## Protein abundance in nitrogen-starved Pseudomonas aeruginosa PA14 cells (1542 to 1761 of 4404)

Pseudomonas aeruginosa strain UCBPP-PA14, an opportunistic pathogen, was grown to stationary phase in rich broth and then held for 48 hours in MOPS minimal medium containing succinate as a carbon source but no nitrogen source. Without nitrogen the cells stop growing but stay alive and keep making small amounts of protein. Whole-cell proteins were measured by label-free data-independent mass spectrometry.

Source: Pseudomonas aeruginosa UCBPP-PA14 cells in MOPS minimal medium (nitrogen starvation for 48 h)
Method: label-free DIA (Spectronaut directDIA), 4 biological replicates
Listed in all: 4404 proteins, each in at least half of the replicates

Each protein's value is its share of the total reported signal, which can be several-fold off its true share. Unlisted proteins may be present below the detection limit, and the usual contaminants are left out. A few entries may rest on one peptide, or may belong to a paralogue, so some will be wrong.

| rank | symbol | protein name | share (ppm) | found in |
| --- | --- | --- | --- | --- |
| 1542 | pvdD | Pyoverdine synthetase D | 62 | 4/4 |
| 1543 | PA14_72870 | Putative glutamate-1-semialdehyde aminotransferase | 62 | 4/4 |
| 1544 | lolE | Putative lipoprotein releasing system, permease protein | 62 | 4/4 |
| 1545 | recB | RecBCD enzyme subunit RecB | 62 | 4/4 |
| 1546 | queF | NADPH-dependent 7-cyano-7-deazaguanine reductase | 62 | 4/4 |
| 1547 | PA14_25910 | Putative lipase | 61 | 4/4 |
| 1548 | PA14_38340 | Putative ring-cleaving dioxygenase | 61 | 4/4 |
| 1549 | rlmE | Ribosomal RNA large subunit methyltransferase E | 61 | 4/4 |
| 1550 | ribF | Riboflavin biosynthesis protein | 61 | 4/4 |
| 1551 | rnt | Ribonuclease T | 61 | 4/4 |
| 1552 | PA14_60580 | DUF4105 domain-containing protein | 61 | 4/4 |
| 1553 | dctA2 | C4-dicarboxylate transport protein 2 | 61 | 4/4 |
| 1554 | fklB | Peptidyl-prolyl cis-trans isomerase | 61 | 4/4 |
| 1555 | PA14_26310 | Putative short-chain dehydrogenase | 61 | 4/4 |
| 1556 | mtnB | Methylthioribulose-1-phosphate dehydratase | 61 | 4/4 |
| 1557 | PA14_21020 | Putative non-ribosomal peptide synthetase | 61 | 4/4 |
| 1558 | PA14_44690 | Putative transcriptional regulator, GntR family | 61 | 4/4 |
| 1559 | yciI | Putative cytoplasmic protein | 61 | 4/4 |
| 1560 | PA14_13510 | Putative transcriptional regulator, LysR family | 61 | 4/4 |
| 1561 | rlmM | Ribosomal RNA large subunit methyltransferase M | 60 | 4/4 |
| 1562 | PA14_56200 | Putative lipoprotein | 60 | 4/4 |
| 1563 | PA14_55080 | Exonuc_VII_L domain-containing protein | 60 | 4/4 |
| 1564 | PA14_47080 | Putative transcriptional regulator | 60 | 4/4 |
| 1565 | PA14_27360 | Putative enoyl-CoA hydratase | 60 | 4/4 |
| 1566 | smc | Chromosome partition protein Smc | 60 | 4/4 |
| 1567 | PA14_15770 | NGG1p interacting factor NIF3 | 60 | 4/4 |
| 1568 | motY | Putative outer membrane protein, OmpA family | 60 | 4/4 |
| 1569 | folC | Dihydrofolate synthase/folylpolyglutamate synthase | 60 | 4/4 |
| 1570 | yhbY | Putative RNA-binding protein | 60 | 4/4 |
| 1571 | mutS | DNA mismatch repair protein MutS | 60 | 4/4 |
| 1572 | cmaX | Putative cytoplasmic membrane-associated protein | 60 | 4/4 |
| 1573 | PA14_24730 | Deoxyguanosinetriphosphate triphosphohydrolase-like protein | 60 | 4/4 |
| 1574 | argR | Transcriptional regulator ArgR | 60 | 4/4 |
| 1575 | PA14_30730 | Lipoprotein | 60 | 4/4 |
| 1576 | colR | Putative DNA-binding response regulator ColR | 59 | 4/4 |
| 1577 | PA14_13500 | Putative D-isomer specific 2-hydroxyacid dehydroge | 59 | 4/4 |
| 1578 | PA14_25820 | Putative lipoprotein | 59 | 4/4 |
| 1579 | PA14_04380 | Putative hydrolase | 59 | 4/4 |
| 1580 | PA14_10700 | Putative bacteriophytochrome | 59 | 4/4 |
| 1581 | srpL | Putative sulfonate ABC transporter, periplasmic sulfonate-binding protein | 59 | 4/4 |
| 1582 | lpxB | Lipid-A-disaccharide synthase | 59 | 4/4 |
| 1583 | PA14_63210 | Putative two-component response regulator | 59 | 4/4 |
| 1584 | rubB | Putative rubredoxin reductase | 59 | 4/4 |
| 1585 | PA14_34820 | Putative regulatory protein | 59 | 4/4 |
| 1586 | PA14_19860 | Transglut_core2 domain-containing protein | 59 | 4/4 |
| 1587 | PA14_38500 | Putative transcriptional regulator, IclR family | 59 | 4/4 |
| 1588 | waaA | 3-deoxy-D-manno-octulosonic acid transferase | 59 | 4/4 |
| 1589 | aptA | Beta-alanine--pyruvate transaminase | 59 | 4/4 |
| 1590 | PA14_40560 | DUF3509 domain-containing protein | 59 | 4/4 |
| 1591 | coaE | Dephospho-CoA kinase | 59 | 4/4 |
| 1592 | np20 | Transcriptional regulator np20 | 59 | 4/4 |
| 1593 | waaP | Lipopolysaccharide core heptose(I) kinase | 58 | 4/4 |
| 1594 | queC | 7-cyano-7-deazaguanine synthase | 58 | 4/4 |
| 1595 | pvdL | PvdL | 58 | 4/4 |
| 1596 | PA14_08440 | Putative short chain alcohol dehydrogenase | 58 | 4/4 |
| 1597 | PA14_03790 | Putative sensory box/GGDEF domain protein | 58 | 4/4 |
| 1598 | bioH | Putative biotin biosynthesis protein bioH | 58 | 4/4 |
| 1599 | eutB | Ethanolamine ammonia-lyase large subunit, EutB | 58 | 4/4 |
| 1600 | PA14_01480 | Putative transcriptional regulator | 58 | 4/4 |
| 1601 | hemE | Uroporphyrinogen decarboxylase | 58 | 4/4 |
| 1602 | PA14_00160 | Putative tetratricopeptide repeat domain | 58 | 4/4 |
| 1603 | phhR | Transcriptional regulatory protein TyrR | 58 | 4/4 |
| 1604 | PA14_13170 | Probable metal transporting P-type ATPase | 58 | 4/4 |
| 1605 | pilP | Type 4 fimbrial biogenesis protein PilP | 58 | 4/4 |
| 1606 | PA14_13990 | Putative amino acid ABC transporter | 58 | 4/4 |
| 1607 | PA14_24665 | THUMP domain-containing protein | 58 | 4/4 |
| 1608 | betA | Oxygen-dependent choline dehydrogenase | 58 | 4/4 |
| 1609 | PA14_46640 | Probable siderophore receptor | 57 | 4/4 |
| 1610 | nuoM | NADH dehydrogenase I subunit M | 57 | 4/4 |
| 1611 | trpA | Tryptophan synthase alpha chain | 57 | 4/4 |
| 1612 | lpxD | UDP-3-O-acylglucosamine N-acyltransferase | 57 | 4/4 |
| 1613 | flgI | Flagellar P-ring protein | 57 | 4/4 |
| 1614 | PA14_35800 | Three-Cys-motif partner protein TcmP | 57 | 4/4 |
| 1615 | amiB | Putative ATPases with chaperone activity, ATP-binding subunit | 57 | 4/4 |
| 1616 | PA14_71000 | Putative lycine betaine/L-proline ABC transporter, ATP-binding subunit | 57 | 4/4 |
| 1617 | PA14_07030 | Putative cytochrome c | 57 | 4/4 |
| 1618 | PA14_69350 | TIGR02444 family protein | 57 | 4/4 |
| 1619 | yrbF | Putative ATP-binding component of ABC transporter | 57 | 4/4 |
| 1620 | PA14_40180 | Putative oxidoreductase subunit | 57 | 4/4 |
| 1621 | PA14_45430 | Putative short-chain dehydrogenase | 57 | 4/4 |
| 1622 | aspC | Aminotransferase | 56 | 4/4 |
| 1623 | mutM | Formamidopyrimidine-DNA glycosylase | 56 | 4/4 |
| 1624 | PA14_69010 | UPF0149 protein PA14_69010 | 56 | 4/4 |
| 1625 | PA14_58375 | Probable metallopeptidase | 56 | 4/4 |
| 1626 | PA14_02060 | Putative outer membrane protein | 56 | 4/4 |
| 1627 | attL | Putative alcohol dehydrogenase, iron-containing | 56 | 4/4 |
| 1628 | PA14_19210 | Putative dihydrofolate reductase | 56 | 4/4 |
| 1629 | PA14_01670 | Putative ATP-binding component of ABC transporter | 56 | 4/4 |
| 1630 | PA14_36270 | Putative 3-hydroxyisobutyrate dehydrogenase | 56 | 4/4 |
| 1631 | cysM | Cysteine synthase | 56 | 4/4 |
| 1632 | ompK | Protein CyaE | 56 | 4/4 |
| 1633 | PA14_35850 | Uncharacterized protein | 56 | 4/4 |
| 1634 | PA14_40280 | Peptidase | 56 | 4/4 |
| 1635 | pdxA | 4-hydroxythreonine-4-phosphate dehydrogenase | 55 | 4/4 |
| 1636 | PA14_04640 | Putative SAM-dependent methyltransferase | 55 | 4/4 |
| 1637 | xcpZ | Type II secretion system protein M | 55 | 4/4 |
| 1638 | PA14_21900 | Putative HAD-superfamily hydrolase | 55 | 4/4 |
| 1639 | minC | Probable septum site-determining protein MinC | 55 | 4/4 |
| 1640 | hasR | Haem uptake outer membrane receptor HasR | 55 | 4/4 |
| 1641 | PA14_46980 | Histidine kinase | 55 | 4/4 |
| 1642 | truA | tRNA pseudouridine synthase A | 55 | 4/4 |
| 1643 | PA14_07890 | Putative permease of ABC transporter | 55 | 4/4 |
| 1644 | pa1L | PA-I galactophilic lectin | 55 | 4/4 |
| 1645 | retS | Histidine kinase | 55 | 4/4 |
| 1646 | PA14_64170 | Znf/thioredoxin_put domain-containing protein | 55 | 4/4 |
| 1647 | PA14_72520 | ribonucleoside-diphosphate reductase | 55 | 4/4 |
| 1648 | motA | Chemotaxis protein MotA | 55 | 4/4 |
| 1649 | mtnA | Methylthioribose-1-phosphate isomerase | 55 | 4/4 |
| 1650 | PA14_16820 | Putative efflux transmembrane protein | 55 | 4/4 |
| 1651 | ampR | Transcriptional regulator AmpR | 55 | 4/4 |
| 1652 | PA14_69280 | UPF0178 protein PA14_69280 | 55 | 4/4 |
| 1653 | PA14_72930 | Tim44 domain-containing protein | 55 | 4/4 |
| 1654 | PA14_20510 | Teneurin-like YD-shell domain-containing protein | 55 | 3/4 |
| 1655 | PA14_52640 | Topoisomerase II | 55 | 4/4 |
| 1656 | putP | Sodium/proline symporter | 55 | 4/4 |
| 1657 | PA14_48860 | DNA-3-methyladenine glycosylase I | 55 | 4/4 |
| 1658 | yliJ | Probable glutathione S-transferase | 55 | 4/4 |
| 1659 | nuoN | NADH-quinone oxidoreductase subunit N | 55 | 4/4 |
| 1660 | yfdZ | Putative aminotransferase | 55 | 4/4 |
| 1661 | dusC | tRNA-dihydrouridine(16) synthase | 55 | 4/4 |
| 1662 | ftsK | DNA translocase FtsK | 55 | 4/4 |
| 1663 | malQ | 4-alpha-glucanotransferase | 54 | 4/4 |
| 1664 | PA14_48710 | DUF1857 family protein | 54 | 4/4 |
| 1665 | PA14_67010 | Putative methyl-accepting chemotaxis transducer | 54 | 4/4 |
| 1666 | PA14_22870 | Uncharacterized protein | 54 | 4/4 |
| 1667 | PA14_04290 | Putative integral membrane protein | 54 | 4/4 |
| 1668 | mutL | DNA mismatch repair protein MutL | 54 | 4/4 |
| 1669 | glnE | Bifunctional glutamine synthetase adenylyltransferase/adenylyl-removing enzyme | 54 | 4/4 |
| 1670 | dadX | Alanine racemase | 54 | 4/4 |
| 1671 | cysQ | 3'(2'),5'-bisphosphate nucleotidase CysQ | 54 | 4/4 |
| 1672 | cioA | CioA, cyanide insensitive terminal oxidase | 54 | 4/4 |
| 1673 | PA14_72850 | Putative glutamine synthetase | 54 | 4/4 |
| 1674 | apt | Adenine phosphoribosyltransferase | 54 | 4/4 |
| 1675 | PA14_49910 | Magnesium transporter | 54 | 4/4 |
| 1676 | fliS | Flagellar secretion chaperone FliS | 53 | 4/4 |
| 1677 | merP | Periplasmic mercury ion-binding protein | 53 | 4/4 |
| 1678 | PA14_40080 | Uncharacterized protein | 53 | 4/4 |
| 1679 | uhpA | Putative two-component response regulator | 53 | 4/4 |
| 1680 | PA14_61280 | Putative epimerase | 53 | 4/4 |
| 1681 | serB | O-phosphoserine phosphohydrolase | 53 | 4/4 |
| 1682 | pmrB | Histidine kinase | 53 | 4/4 |
| 1683 | arcD | Arginine/ornithine antiporter | 53 | 4/4 |
| 1684 | PA14_48320 | Thioredoxin family protein | 53 | 4/4 |
| 1685 | cca | Multifunctional CCA protein | 53 | 4/4 |
| 1686 | copR | Putative two-component response regulator | 52 | 4/4 |
| 1687 | snr1 | Cytochrome c Snr1 | 52 | 4/4 |
| 1688 | PA14_48730 | Putative pirin protein | 52 | 4/4 |
| 1689 | fixG | Putative ferredoxin | 52 | 4/4 |
| 1690 | dsrE | Putative sulfur reductase protein | 52 | 4/4 |
| 1691 | PA14_27230 | Putative transcriptional regulator, MarR family | 52 | 4/4 |
| 1692 | PA14_28800 | Fido domain-containing protein | 52 | 4/4 |
| 1693 | PA14_33990 | Probable ClpA/B-type protease | 52 | 4/4 |
| 1694 | ybdL | Putative aminotransferase | 52 | 4/4 |
| 1695 | PA14_26760 | Putative transcriptional regulator | 52 | 4/4 |
| 1696 | PA14_08430 | Putative ATPase associated with various cellular activities | 51 | 4/4 |
| 1697 | rsmI | Ribosomal RNA small subunit methyltransferase I | 51 | 4/4 |
| 1698 | PA14_20960 | Putativ isomerase | 51 | 4/4 |
| 1699 | yedI | Putative membrane protein | 51 | 4/4 |
| 1700 | dnaB | Replicative DNA helicase | 51 | 4/4 |
| 1701 | PA14_29160 | VWA domain-containing protein | 51 | 4/4 |
| 1702 | PA14_36910 | NHEJ DNA polymerase | 51 | 4/4 |
| 1703 | fimL | Pilin biosynthetic protein | 51 | 4/4 |
| 1704 | ksgA | Ribosomal RNA small subunit methyltransferase A | 51 | 4/4 |
| 1705 | PA14_21320 | Putative lysophospholipase | 51 | 4/4 |
| 1706 | PA14_52930 | Probable transcriptional regulator | 51 | 4/4 |
| 1707 | mltG | Endolytic murein transglycosylase | 51 | 4/4 |
| 1708 | xcpY | Type II secretion system protein L | 51 | 4/4 |
| 1709 | corA | Magnesium/cobalt transport protein | 51 | 4/4 |
| 1710 | rlmN | Dual-specificity RNA methyltransferase RlmN | 51 | 4/4 |
| 1711 | cysG | Siroheme synthase | 51 | 4/4 |
| 1712 | PA14_54810 | YkuD domain-containing protein | 51 | 4/4 |
| 1713 | PA14_51920 | Acylphosphatase | 51 | 4/4 |
| 1714 | rsgA | Small ribosomal subunit biogenesis GTPase RsgA | 50 | 4/4 |
| 1715 | PA14_36620 | DUF2934 domain-containing protein | 50 | 4/4 |
| 1716 | PA14_44100 | Uncharacterized protein | 50 | 4/4 |
| 1717 | pilE | Type 4 fimbrial biogenesis protein PilE | 50 | 4/4 |
| 1718 | PA14_70110 | Putative cardiolipin synthase | 50 | 4/4 |
| 1719 | PA14_56890 | Putative RND efflux transporter | 50 | 4/4 |
| 1720 | optS | Probable TonB-dependent receptor | 50 | 4/4 |
| 1721 | PA14_63320 | DUF4136 domain-containing protein | 50 | 4/4 |
| 1722 | PA14_53790 | (S)-2-haloacid dehalogenase | 50 | 4/4 |
| 1723 | PA14_45260 | Lipoprotein | 50 | 4/4 |
| 1724 | PA14_05020 | Uncharacterized protein | 50 | 4/4 |
| 1725 | pilC | Type 4 fimbrial biogenesis protein pilC | 49 | 4/4 |
| 1726 | PA14_56970 | DUF190 domain-containing protein | 49 | 4/4 |
| 1727 | PA14_19380 | Putative transcriptional regulator | 49 | 4/4 |
| 1728 | PA14_38220 | Putative siderophore-interacting protein | 49 | 4/4 |
| 1729 | mxaA | Putative non-ribosomal peptide synthetase | 49 | 4/4 |
| 1730 | PA14_67640 | DUF4124 domain-containing protein | 49 | 4/4 |
| 1731 | PA14_40440 | Putative transcriptional regulator, LysR family | 49 | 4/4 |
| 1732 | prmA | Ribosomal protein L11 methyltransferase | 49 | 4/4 |
| 1733 | PA14_69720 | Putative hydrolase | 49 | 4/4 |
| 1734 | tmk | Thymidylate kinase | 49 | 4/4 |
| 1735 | rlmG | Ribosomal RNA large subunit methyltransferase G | 49 | 4/4 |
| 1736 | waaX | Putative lipopolysaccharide core biosynthesis protein | 49 | 4/4 |
| 1737 | PA14_47610 | Putative transcriptional regulator | 49 | 4/4 |
| 1738 | PA14_68720 | 4HBT domain-containing protein | 49 | 4/4 |
| 1739 | rsaL | Regulatory protein RsaL | 49 | 4/4 |
| 1740 | apaH | Bis(5'-nucleosyl)-tetraphosphatase, symmetrical | 49 | 4/4 |
| 1741 | pstB | Phosphate ABC transporter, ATP-binding protein | 49 | 4/4 |
| 1742 | PA14_16360 | Putative oxidase | 49 | 4/4 |
| 1743 | PA14_40930 | Transmembrane protein | 49 | 4/4 |
| 1744 | yrbE | Intermembrane phospholipid transport system permease protein MlaE | 48 | 4/4 |
| 1745 | PA14_46310 | Putative ester cyclase | 48 | 4/4 |
| 1746 | PA14_54080 | Transgly domain-containing protein | 48 | 4/4 |
| 1747 | cobL | Precorrin-6y-dependent methyltransferase CobL | 48 | 4/4 |
| 1748 | tgt | Queuine tRNA-ribosyltransferase | 48 | 4/4 |
| 1749 | cbrA | Histidine kinase | 48 | 4/4 |
| 1750 | PA14_13710 | Multidrug transporter | 48 | 4/4 |
| 1751 | PA14_34490 | Putative acyl-CoA dehydrogenase | 48 | 4/4 |
| 1752 | PA14_35270 | Putative cytochrome c | 48 | 4/4 |
| 1753 | PA14_12330 | PhoH family protein | 48 | 4/4 |
| 1754 | pilW | Type 4 fimbrial biogenesis protein PilW | 48 | 4/4 |
| 1755 | thiG | Thiazole synthase | 48 | 4/4 |
| 1756 | PA14_63330 | Putative glycerolphosphodiesterase | 48 | 4/4 |
| 1757 | mexT | Transcriptional regulator MexT | 48 | 4/4 |
| 1758 | PA14_48780 | Putative O-methyltransferase | 48 | 4/4 |
| 1759 | phaD | Poly(3-hydroxyalkanoic acid) depolymerase | 48 | 4/4 |
| 1760 | PA14_16020 | Bacteriophage N4 adsorption protein B | 48 | 4/4 |
| 1761 | tesB | TesB, acyl-CoA thioesterase II | 48 | 4/4 |